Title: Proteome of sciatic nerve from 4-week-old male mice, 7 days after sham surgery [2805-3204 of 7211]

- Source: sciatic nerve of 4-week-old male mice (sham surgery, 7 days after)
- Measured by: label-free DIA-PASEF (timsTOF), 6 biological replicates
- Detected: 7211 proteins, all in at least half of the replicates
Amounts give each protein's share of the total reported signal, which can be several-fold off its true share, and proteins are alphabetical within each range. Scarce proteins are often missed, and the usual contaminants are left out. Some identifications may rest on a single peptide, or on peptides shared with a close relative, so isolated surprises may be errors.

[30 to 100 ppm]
Aamdc; Aarsd1; Abca6/Abca9; Abca8b; Abr; Abraxas2; Acad8; Acbd5; Acin1; Acrbp; Acsl4; Acy3; Adam17; Adi1; Afdn; Agap1/Agap3; Ago1/Ago2; Ago2.
Agt; Aida; Akt1; Akt3; Aldh1a3; Aldh3b2/Aldh3b3; Amdhd2; Ank1; Ankrd17; Anks1a; Ap1s1; Apob; Arfgap3; Arg1; Arhgap25; Arhgap31; Armc10; Armc6.
Arpc5l; Arsb; Arvcf; Atad3; Babam1; Baiap2; Bcap29; Bckdha; Bicd2; Bmp2k; Bpgm; Bpnt2; Braf; Cadm2; Capn7; Carm1; Carns1; Cbx5.
Ccar2; Ccdc102a; Ccdc22; Ccser2; Cd163; Cd2ap; Cd74; Cdc23; Cdc42bpb; Cdc42ep1; Cdc42se2; Cdk5rap3; Cenpv; Cers4; Chchd6; Chp2; Ciapin1; Cirbp.
Cisd2; Cisd3; Clcn2; Clpp; Cnpy3; Cntfr; Cog8; Commd1; Commd7; Comtd1; Coq9; Cox7b; Cpd; Cpq; Crbn; Cryl1; Csnk1a1; Csnk2a2.
Csprs/Sp100; Ctdsp1; Cthrc1; Ctps1; Ctsk; Cul2; Cwc15; Cyba; Cyth1/Cyth2/Cyth3; Dctn6; Ddx18; Ddx21; Ddx42; Diaph1; Dlg3; Dnaja3; Dock1; Dock11/Dock9.
Dtymk; Dus3l; Dysf; Edc4; Edf1; Eef1akmt2; Efl1; Eipr1; Elmo2; Elp1; Emc3; Emc4; Entpd5; Ephb1/Ephb2; Epm2aip1; Epn2; Eps15l1; Erbin.
Ergic3; Exoc1; Exoc2; Exoc5; F10; Fam91a1; Fap; Far1; Fbxo7; Fcho2; Fcn1; Fdft1; Fdx1; Fgf2; Fgl2; Fhod1; Fignl1/Vps4a/Vps4b; Fkbp15.
Folh1/Naalad2; Folr2; Frzb; Fsd1; Fsd1l; Gabpa; Galnt2; Gapvd1; Gbp4/Gbp6/Gbp7; Gbp7; Gcat; Gcdh; Gdap1; Gimap4; Glyr1; Gne; Gnpat; Gns.
Golim4; Gopc; Gpt; Grn; Grpel1; Gsdmd; Gspt2; Gstm4; Gtf3c2; Guk1; H2-K1; H2-Q8/H2-Q9; Hcfc1; Hck/Lyn/Src/…; Hdgfl2; Hectd1; Hid1; Hmgb3.
Hnmt; Hsdl1; Ifi35; Igf2bp2; Igkv12-41; Igkv6-17; Iigp1; Ilvbl; Inpp5a; Ist1; Itga5; Itgam; Itprid2; Itsn1; Jchain; Jup; Kdsr; Kif13a.
Klhl40; Kpna1/Kpna6; Lamtor5; Lancl2; Larp1; Lbp; Lemd2; Lpcat2; Lrrfip1/Lrrfip2; Lsamp; Lsm3; Luzp1; Magi1; Man2c1; Maob; Mapk14; Mat1a/Mat2a; Memo1.
Metap1; Mettl26; Mpzl1; Mrpl15; Mrpl2; Mrpl22; Mtor; Mtrex; Mypn/Palld; Ncoa7; Ncs1; Ndufb4; Ndufb7; Nek6/Nek7; Nek9; Nfatc1; Ngfr; Npl.
Nr2f2; Nrdc; Nrm; Nt5c2; Nub1; Nudt2; Nup133; Nup54; Obscn; Oga; Ogfr; Ogt; Osbpl3; Osbpl9; Otud7b; Oxa1l; Pacsin3; Pald1.
Paox; Parp1; Pcnp; Pdcd4; Pdk3; Pgam5; Phf5a; Phospho1; Pi4ka; Pir; Pkn1; Plcb1; Pltp; Plvap; Pmpca; Pnkp; Pnpla8; Pnpo.
Polr2g; Polr2h; Ppan; Ppfia2; Ppih; Ppil1; Ppm1g; Ppm1l; Ppp1r12b; Ppp2r5a; Prepl; Prkab2; Prodh; Prpf3; Prpf6; Prps2; Prrg3; Psmb10.
Pten; Ptges2; Ptpn1; Ptpra; Ptpre; Pycard; Rab3gap2; Rab5if; Rabggta; Rac2; Rae1; Ranbp2; Ranbp3; Rap2c; Rgcc; Ric8a; Ripk1; Rmdn1.
Rnf114; RO60; Sacs; Sardh; Sbf1; Scamp1; Scg2; Sdhc; Sdhd; Sec23b; Secisbp2l; Selenop; Septin10; Septin3; Sestd1; Skic8; Slc9a9; Slit2.
Smad5; Smarca1/Smarca5; Smarcc1/Smarcc2; Smarcc2; Smarce1; Smim1; Snrpb2; Snrpe; Snrpf; Snw1; Sorcs1; Stam2; Stard10; Stard13; Stat6; Ston1; Strn4; Sts.
Sult4a1; Sumo3; Sun1; Supt5h; Svil; Syap1; Syk; Syn1; Syvn1; Tbc1d15; Tbc1d4; Tcof1; Tcp11l1; Tgfbr3; Them4; Thumpd1; Tia1/Tial1; Tkfc.
Tlcd3a; Tlcd3b; Tmco1; Tmed1; Tmem214; Tmem87a; Tmod1; Top2a/Top2b; Tradd; Trappc4; Trim3; Triobp; Tspo; Uba3; Ube2f; Ube2g2; Ube2r2; Ube2v2.
Ube3a; Ube4b; Ubl4a; Ubqln1/Ubqln2; Uchl5; Usp47; Vamp5; Vasp; Vmp1; Vps16; Vps28; Vps45; Vrk1; Vti1b; Wdr44; Wdr77; Wdr82; Wnk1.
Xpnpep3; Xpo5; Zfyve19; Znf22.